LOC123180543 (Fungal lipase-like domain-containing protein), Triticum aestivum

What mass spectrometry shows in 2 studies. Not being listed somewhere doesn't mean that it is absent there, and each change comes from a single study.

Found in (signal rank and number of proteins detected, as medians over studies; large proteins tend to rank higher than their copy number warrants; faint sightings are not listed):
root: no. 280 of 6100 (1 study)
leaf: no. 1800 of 4100 (1 study)

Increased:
drought (20% PEG-6000, 8 days) vs control — leaves of hydroponically grown wheat seedlings (cultivar Leningradskaya 6) — 1.5x (n=3)